**CCNK – Cyclin-K in Homo sapiens (entries 1 to 265 of 531)**

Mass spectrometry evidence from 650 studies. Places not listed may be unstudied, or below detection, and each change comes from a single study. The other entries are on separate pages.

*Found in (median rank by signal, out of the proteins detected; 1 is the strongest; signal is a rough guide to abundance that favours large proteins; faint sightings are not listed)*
- OV81.2 cells [rank 890 of 7200 (1 study)]
- OV231 cells [rank 1100 of 7200 (1 study)]
- EBC-1 cells [rank 1200 of 7100 (1 study)]
- pancreatic cancer cell lines [rank 900 of 3500 (1 study)]
- lymphoma cell lines [rank 1500 of 9100 (1 study)]
- CD34+ bone marrow cells [rank 1000 of 4100 (1 study)]
- BLM cells [rank 1500 of 7700 (1 study)]
- MO3.13 cells [rank 700 of 1700 (2 studies, 430 to 970)]
- iPSC-derived retinal pigment epithelium [rank 1500 of 7600 (1 study)]
- SK-MEL-147 cells [rank 1600 of 8000 (1 study)]
- KYSE-270 cells [rank 1800 of 8300 (1 study)]
- HMy2.C1R cells [rank 1800 of 7700 (1 study)]
- NCI-H292 cells [rank 1600 of 6000 (1 study)]
- pluripotent stem cells [rank 1500 of 5600 (1 study)]
- NCI-H1975 cells [rank 1900 of 7900 (1 study)]
- cultured breast cell line [rank 1800 of 6900 (1 study)]
- SK-MEL-2 cells [rank 1800 of 6600 (1 study)]
- aortic endothelial cells [rank 2100 of 8600 (1 study)]
- A431 cells [rank 2000 of 7900 (3 studies, 1700 to 3000)]
- TIG-3 cells [rank 1900 of 6700 (1 study)]
- HEL cells [rank 1700 of 5500 (1 study)]
- Calu-3 cells [rank 2000 of 7400 (2 studies, 1400 to 2500)]
- T2 cells [rank 1600 of 4700 (1 study)]
- brain endothelial cells [rank 2100 of 8500 (1 study)]
- cardiac endothelial cells [rank 2100 of 8400 (1 study)]
- Hep3B2.1-7 cells [rank 1900 of 6600 (1 study)]
- prostate cancer organoids [rank 2000 of 7100 (1 study)]
- MEL202 R625G-DEG cells [rank 2100 of 7900 (1 study)]
- SU.86.86 cells [rank 2100 of 7900 (1 study)]
- lung endothelial cells [rank 2200 of 8500 (1 study)]
- kidney endothelial cells [rank 2200 of 8500 (1 study)]
- HSC-6 cells [rank 1400 of 3200 (1 study)]
- pancreas [rank 1800 of 5400 (2 studies, 1200 to 2400)]
- BT-474 cells [rank 1900 of 5800 (4 studies, 920 to 3200)]
- LP-1 cells [rank 2300 of 8100 (1 study)]
- KM12 cells [rank 1900 of 5500 (2 studies, 1700 to 2100)]
- SNU-423 cells [rank 2100 of 6600 (1 study)]
- liver endothelial cells [rank 2400 of 8400 (1 study)]
- OVCAR-3 cells [rank 2400 of 8700 (2 studies, 850 to 3900)]
- SNU-C5 cells (Homo sapiens with Escherichia coli) [rank 2400 of 9100 (1 study)]
- TEX cells [rank 2100 of 6800 (1 study)]
- blood outgrowth endothelial cells [rank 2400 of 8300 (1 study)]
- mammary xenograft tumor (Homo sapiens with Mus musculus) [rank 2300 of 8100 (1 study)]
- SW1463 cells [rank 2400 of 8600 (1 study)]
- iPSC-derived cardiomyocytes [rank 2100 of 6500 (3 studies, 1600 to 4300)]
- embryonic stem cells [rank 2200 of 7200 (5 studies, 1500 to 3700)]
- MEG-01 cells [rank 2200 of 7300 (2 studies, 1800 to 2600)]
- trophectoderm-like cells [rank 2400 of 8600 (1 study)]
- SNU-C5 cells [rank 2400 of 8000 (1 study)]
- mesenchymal stem cells [rank 2100 of 6300 (1 study)]
- D283 Med cells [rank 2600 of 9600 (1 study)]
- VCaP cells [rank 2100 of 6300 (2 studies, 1100 to 3100)]
- NCI-H2030 cells [rank 2000 of 5600 (2 studies, 1800 to 2300)]
- H1975 cells [rank 1500 of 3000 (1 study)]
- COR-L24 cells [rank 2500 of 8500 (1 study)]
- A2780 cells [rank 2300 of 7300 (3 studies, 2300 to 2500)]
- hESC-derived organoids [rank 2300 of 7200 (1 study)]
- Panc 10.05 cells [rank 2100 of 5500 (1 study)]
- PEO1 cells [rank 2200 of 6300 (1 study)]
- SCC-25 cells [rank 1600 of 3300 (1 study)]
- HBLAK cells [rank 1400 of 2400 (1 study)]
- Calu-3 cells (Homo sapiens with Severe acute respiratory syndrome coronavirus 2) [rank 2500 of 7400 (4 studies, 1400 to 2800)]
- glioma stem cells [rank 2700 of 8500 (2 studies, 2600 to 2700)]
- H441 cells [rank 2600 of 7700 (2 studies, 1500 to 3600)]
- 1411H cells [rank 1300 of 2100 (1 study)]
- OPM-2 cells [rank 2600 of 8100 (1 study)]
- H1792 cells [rank 1600 of 2900 (1 study)]
- pelvis [rank 2200 of 5400 (1 study)]
- PNT1A cells [rank 2100 of 5300 (1 study)]
- JJN-3 cells [rank 2700 of 8400 (1 study)]
- MRC-5 cells [rank 2300 of 5900 (1 study)]
- HMC3 cells [rank 2700 of 8100 (2 studies, 1800 to 3600)]
- urothelial tumoroids [rank 1800 of 3800 (1 study)]
- A549-ACE2 cells (Homo sapiens with Severe acute respiratory syndrome-related coronavirus) [rank 2300 of 5700 (1 study)]
- skin fibroblasts [rank 2000 of 4300 (2 studies, 1400 to 2600)]
- colon organoids [rank 2600 of 7500 (1 study)]
- endothelial colony forming cells [rank 2800 of 8300 (1 study)]
- HEK293T cells (Homo sapiens with Severe acute respiratory syndrome coronavirus 2) [rank 2200 of 5200 (1 study)]
- NT2-D1 cells [rank 2100 of 4800 (1 study)]
- MRC-5 cells (Homo sapiens with Simian adenovirus Y25 with Severe acute respiratory syndrome coronavirus 2) [rank 2300 of 5900 (1 study)]
- NCI-H929 cells [rank 2800 of 8500 (1 study)]
- A375R cells [rank 2300 of 5600 (1 study)]
- MV4-11 cells [rank 2400 of 6300 (6 studies, 1900 to 3100)]
- prostate cancer cells [rank 2800 of 8400 (2 studies, 2700 to 2900)]
- Mast97 cells [rank 2900 of 8700 (1 study)]
- Jurkat cells [rank 2500 of 6800 (11 studies, middle half 1900 to 3000)]
- induced pluripotent stem cells [rank 2700 of 7800 (12 studies, middle half 2200 to 3300)]
- HBEC3-KT cells [rank 2100 of 4600 (1 study)]
- Burkitt lymphoma tumor [rank 2200 of 4900 (1 study)]
- MAST109 cells [rank 2900 of 8700 (1 study)]
- cultured cancer cells [rank 2800 of 8300 (1 study)]
- LS174T cells [rank 2400 of 6000 (1 study)]
- MIA PaCa-2 cells [rank 2400 of 6100 (7 studies, 1600 to 3400)]
- colon cancer cells [rank 2400 of 6100 (1 study)]
- JHOC-5 cells [rank 2600 of 6900 (2 studies, 2500 to 2700)]
- AGS cells [rank 2300 of 5300 (3 studies, 2200 to 3700)]
- HEK293 cells [rank 2600 of 6800 (35 studies, middle half 2200 to 3000)]
- chronic lymphocytic leukemia cells [rank 2000 of 3800 (3 studies, 1800 to 2000)]
- iPSC-derived cardiomyocyte differentiation culture [rank 2100 of 4400 (1 study)]
- HepG2 cells [rank 2600 of 6700 (17 studies, middle half 2000 to 2900)]
- HLE-B3 cells [rank 2200 of 4600 (1 study)]
- leukemic stem/progenitor cells [rank 2800 of 7800 (1 study)]
- OCI-Ly1 cells [rank 2900 of 7900 (1 study)]
- BT-549 cells [rank 2500 of 5900 (2 studies, 1500 to 3400)]
- HaCaT cells [rank 3000 of 8400 (3 studies, 2900 to 3700)]
- N/TERT-1 keratinocytes [rank 2700 of 6900 (1 study)]
- MCF7 and T47D cells [rank 2800 of 7400 (1 study)]
- GSC456 glioblastoma stem cells [rank 2700 of 7000 (1 study)]
- Panc-1 cells [rank 2600 of 6600 (5 studies, 2000 to 4400)]
- DLD-1 cells [rank 2900 of 7800 (4 studies, 2000 to 3700)]
- Merkel cell carcinoma xenograft tumor (Homo sapiens with Mus musculus) [rank 3400 of 11000 (1 study)]
- SCC13 cells [rank 2100 of 4400 (1 study)]
- HPAC cells [rank 2600 of 6100 (1 study)]
- mobilized peripheral blood CD34+ cells [rank 3000 of 8300 (1 study)]
- neural progenitor cells [rank 2800 of 7300 (3 studies, 2500 to 5000)]
- peripheral blood AML blasts [rank 2500 of 5500 (1 study)]
- SaOS-2 cells [rank 2400 of 5400 (2 studies, 970 to 3900)]
- A549-ACE2 cells (Homo sapiens with Severe acute respiratory syndrome coronavirus 2) [rank 2500 of 5700 (3 studies, 2300 to 2700)]
- CD8+ T cells [rank 1800 of 2900 (1 study)]
- K562 cells [rank 2600 of 6000 (22 studies, middle half 2300 to 3100)]
- A549-ACE2 cells [rank 2500 of 5700 (3 studies, 2200 to 2600)]
- epidermal keratinocytes [rank 2000 of 3400 (2 studies, 1900 to 2100)]
- naive pluripotent stem cells [rank 2200 of 4300 (1 study)]
- T47D cells [rank 2400 of 4800 (5 studies, 1400 to 2900)]
- EGI-1 cells [rank 2600 of 5800 (1 study)]
- EA.hy926 cells [rank 3100 of 7900 (2 studies, 2300 to 3900)]
- SK-MEL-28 cells [rank 3600 of 11000 (1 study)]
- QBI-293 cells [rank 2900 of 7000 (1 study)]
- DU145 cells [rank 2700 of 6200 (2 studies, 2400 to 3000)]
- tumor [rank 2700 of 6200 (1 study)]
- A549 cells (Homo sapiens with Severe acute respiratory syndrome coronavirus 2) [rank 2500 of 5200 (2 studies, 2000 to 3000)]
- Huh1 cells [rank 2700 of 5900 (2 studies, 2400 to 3000)]
- RMG-1 cells [rank 1800 of 2500 (1 study)]
- ES-2 cells [rank 2400 of 4800 (1 study)]
- gastric cancer cell lines [rank 3000 of 7500 (1 study)]
- Flp-In T-REx 293 cells [rank 3200 of 8300 (1 study)]
- vertebra bone marrow [rank 2600 of 5400 (1 study)]
- peripheral blood leukemia cells [rank 2700 of 5600 (3 studies, 2300 to 2700)]
- melanoma cells [rank 3000 of 7400 (1 study)]
- pelvis bone marrow [rank 2600 of 5500 (1 study)]
- OMM2.3 cells [rank 2000 of 3300 (1 study)]
- SCaBER cells [rank 2600 of 5400 (1 study)]
- HEK293 Flp-In cells [rank 3300 of 8400 (1 study)]
- PC-3 cells [rank 2900 of 6600 (8 studies, middle half 2000 to 3500)]
- skull [rank 2300 of 4200 (2 studies, 1600 to 3100)]
- A549 cells [rank 3000 of 6900 (21 studies, middle half 2800 to 3600)]
- KM12L4a cells [rank 2700 of 5600 (1 study)]
- lentoid bodies [rank 3300 of 8700 (1 study)]
- skin tumor [rank 2900 of 6500 (1 study)]
- OCI-AML2 cells [rank 2600 of 5200 (2 studies, 2000 to 3200)]
- medulloblastoma tumor [rank 3300 of 8300 (1 study)]
- spleen [rank 2000 of 3200 (1 study)]
- HepAD38 cells [rank 2400 of 4400 (1 study)]
- HAP1 cells [rank 3000 of 7100 (10 studies, middle half 1600 to 3600)]
- GAMG cells [rank 3000 of 7000 (2 studies, 2900 to 3100)]
- HEK293T cells [rank 2800 of 6200 (29 studies, middle half 2200 to 3300)]
- exocrine pancreas [rank 3000 of 6700 (1 study)]
- HT-1080 cells [rank 2900 of 6600 (4 studies, 1900 to 5100)]
- Flp-In 293 cells [rank 3200 of 7700 (1 study)]
- HFFF-TERT fibroblasts (Homo sapiens with Human betaherpesvirus 5) [rank 3000 of 7000 (2 studies, 2200 to 3800)]
- HL-60 cells [rank 2700 of 5500 (4 studies, 2400 to 3300)]
- KCNR cells [rank 3400 of 8700 (1 study)]
- T24 cells [rank 3200 of 7700 (2 studies, 3200 to 3300)]
- Ramos cells [rank 3000 of 6600 (3 studies, 1600 to 4600)]
- UT-7 cells [rank 2800 of 5900 (1 study)]
- vertebra [rank 2800 of 5700 (1 study)]
- MUTZ-3 cells [rank 2400 of 4200 (1 study)]
- LN-229 cells [rank 2000 of 2900 (1 study)]
- NCI-H1568 cells [rank 3100 of 7200 (1 study)]
- HCC1937 cells [rank 2300 of 4100 (1 study)]
- OE33 cells [rank 2500 of 4600 (2 studies, 2100 to 2900)]
- MOLM-13 cells [rank 2800 of 5800 (3 studies, 1300 to 3200)]
- iPSC-derived neural cells [rank 3400 of 8300 (1 study)]
- iPSC-derived neuronal cells [rank 3200 of 7600 (1 study)]
- LM3 cells [rank 2700 of 5300 (1 study)]
- urothelial tumor cells [rank 2300 of 3700 (1 study)]
- NB4 cells [rank 2900 of 6000 (1 study)]
- Huh7 cells (Homo sapiens with Severe acute respiratory syndrome coronavirus 2) [rank 3200 of 7600 (1 study)]
- HT-29 cells [rank 3500 of 9100 (3 studies, 2400 to 3800)]
- MCF10A cells [rank 3200 of 7200 (5 studies, 1700 to 3900)]
- MCF-7 cells [rank 3000 of 6700 (16 studies, middle half 2500 to 3500)]
- iPSC-derived myoblasts [rank 2800 of 5700 (1 study)]
- iPSC-derived microglia [rank 3000 of 6700 (2 studies, 3000 to 3100)]
- SW480 cells [rank 3200 of 7400 (6 studies, 1700 to 4500)]
- LS1034 cells [rank 3300 of 7900 (1 study)]
- neural stem cells [rank 3400 of 8400 (2 studies, 2700 to 4100)]
- U-87 MG cells [rank 3300 of 7900 (2 studies, 3200 to 3400)]
- AML cells [rank 2900 of 5800 (4 studies, 1700 to 3200)]
- LOUCY cells [rank 2300 of 3600 (1 study)]
- RKO cells [rank 3000 of 6500 (6 studies, 1200 to 4800)]
- 293T cells (Homo sapiens with Severe acute respiratory syndrome coronavirus 2) [rank 3300 of 7600 (1 study)]
- UM-UC-3 cells [rank 2700 of 5200 (1 study)]
- MM.1S cells [rank 3100 of 6800 (5 studies, 2300 to 4400)]
- pancreatic cancer cells [rank 3100 of 7000 (2 studies, 2800 to 3500)]
- BxPC-3 cells [rank 2200 of 3400 (2 studies)]
- liver sinusoidal endothelial cells [rank 3100 of 6800 (1 study)]
- T-REx-293 cells [rank 3200 of 7100 (2 studies, 2600 to 3700)]
- renal proximal tubular epithelial cells (Homo sapiens with BK polyomavirus) [rank 3300 of 7500 (1 study)]
- 22Rv1 cells [rank 2800 of 5600 (4 studies, 2200 to 3600)]
- 293T cells [rank 3300 of 7600 (1 study)]
- Hs 578T cells [rank 2800 of 5600 (2 studies, 2300 to 3400)]
- SH-SY5Y cells [rank 3300 of 7500 (12 studies, middle half 2700 to 3900)]
- EOL-1 cells [rank 2900 of 5900 (1 study)]
- cancer cell lines [rank 3200 of 6900 (2 studies, 2700 to 3600)]
- Huh7 cells [rank 3300 of 7600 (7 studies, 2000 to 4200)]
- HCCLM3 cells [rank 2900 of 5800 (1 study)]
- HEL92.1.7 cells [rank 2900 of 5800 (1 study)]
- memory T cells [rank 2800 of 5500 (1 study)]
- BE(2)-C cells [rank 3300 of 7400 (1 study)]
- CaOV3 cells [rank 2700 of 5000 (1 study)]
- A-498 cells [rank 3300 of 7400 (1 study)]
- THP-1 cells [rank 2800 of 5500 (14 studies, middle half 2300 to 3200)]
- H460 cells [rank 2600 of 4800 (2 studies, 1200 to 4100)]
- OCI-AML3 cells [rank 2500 of 4300 (3 studies, 2100 to 2900)]
- Caco-2 cells (Homo sapiens with Severe acute respiratory syndrome coronavirus 2) [rank 3000 of 5900 (2 studies, 2800 to 3100)]
- MOLT-4 cells [rank 2900 of 5600 (2 studies, 2400 to 3300)]
- glioblastoma primary cells [rank 2200 of 3200 (1 study)]
- pancreatic islets [rank 2900 of 5800 (2 studies, 2700 to 3200)]
- renal proximal tubular epithelial cells [rank 3300 of 7500 (1 study)]
- LNCaP cells [rank 3100 of 6300 (5 studies, 2600 to 3900)]
- LPS141 cells [rank 3200 of 6600 (1 study)]
- fibroblasts (Homo sapiens with Human betaherpesvirus 5) [rank 3200 of 6900 (1 study)]
- HUVEC [rank 3200 of 6500 (5 studies, 1900 to 3700)]
- OCI-AML5 cells [rank 3000 of 5900 (1 study)]
- U937 cells [rank 3000 of 5800 (5 studies, 2300 to 3900)]
- HaCaT cells (Homo sapiens with Human alphaherpesvirus 1) [rank 3000 of 5800 (1 study)]
- HCT116 cells [rank 3000 of 6000 (21 studies, middle half 2600 to 3400)]
- U2OS cells [rank 3200 of 6700 (11 studies, middle half 2800 to 3500)]
- NLF cells [rank 2300 of 3600 (1 study)]
- SW1990 cells [rank 3300 of 7000 (1 study)]
- K029A cells [rank 3200 of 6600 (1 study)]
- HPB-ALL cells [rank 2200 of 3200 (1 study)]
- hematopoietic stem cells [rank 2300 of 3500 (1 study)]
- SK-OV-3 cells [rank 2800 of 4900 (1 study)]
- fibroblasts [rank 3300 of 7200 (2 studies, 2800 to 3900)]
- iPSC-derived endothelial cells [rank 3200 of 6700 (1 study)]
- JeKo-1 cells [rank 2900 of 5500 (1 study)]
- stem cell-derived islets [rank 2700 of 4700 (1 study)]
- MDA-MB-231 cells [rank 3000 of 5700 (17 studies, middle half 2700 to 3300)]
- tumor pericytes [rank 3000 of 5600 (1 study)]
- AsPC-1 cells [rank 3300 of 6700 (1 study)]
- breast [rank 3100 of 5900 (1 study)]
- OECM-1 cells [rank 3300 of 6700 (1 study)]
- KG-1a cells [rank 3100 of 6000 (1 study)]
- ML-2 cells [rank 3000 of 5800 (1 study)]
- DKFZ-BT40 cells [rank 3000 of 5600 (1 study)]
- skull bone marrow [rank 2600 of 4300 (1 study)]
- U1 cells (Homo sapiens with Human immunodeficiency virus 1) [rank 3200 of 6400 (1 study)]
- mammary epithelial and breast cancer cell lines [rank 2600 of 4300 (1 study)]
- RS4;11 cells [rank 3100 of 5800 (1 study)]
- cerebral organoids [rank 3200 of 6500 (4 studies, 2200 to 5100)]
- SIG-M5 cells [rank 3100 of 5800 (1 study)]
- A549 cells (Homo sapiens with Human adenovirus C serotype 5) [rank 3000 of 5600 (1 study)]
- HSB-2 cells [rank 2300 of 3300 (1 study)]
- OVCAR-8 cells [rank 3200 of 6300 (2 studies, 2300 to 4100)]
- A375 cells [rank 3100 of 6000 (10 studies, middle half 2500 to 3400)]
- naive T cells [rank 3000 of 5400 (1 study)]
- cervical squamous cell carcinoma cells [rank 3200 of 6300 (1 study)]
- CCRF-CEM cells [rank 2400 of 3600 (1 study)]
- KARPAS-45 cells [rank 2300 of 3400 (1 study)]
- OMM2.5 cells [rank 2300 of 3400 (1 study)]
- CD8+ CAR-T cells [rank 3200 of 6400 (1 study)]
- SUM159PT cells [rank 3100 of 6000 (4 studies, 2400 to 4800)]
- microglia [rank 3500 of 7200 (1 study)]
- lung tumor [rank 3300 of 6600 (2 studies, 3000 to 3600)]